## Cavia porcellus PYGL (Alpha-1,4 glucan phosphorylase) [H0V733]

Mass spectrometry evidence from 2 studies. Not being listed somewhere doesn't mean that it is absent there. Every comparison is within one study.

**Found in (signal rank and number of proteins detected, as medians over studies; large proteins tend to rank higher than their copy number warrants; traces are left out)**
* retina: no. 170 of 6600 (1 study)
* choroid: no. 190 of 6700 (1 study)
* sclera: no. 520 of 6100 (1 study)
* cochlea: no. 850 of 1300 (1 study)

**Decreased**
* albino vs pigmented guinea pigs, both hyperopic — retina of postnatal day 14 guinea pigs — 1.3×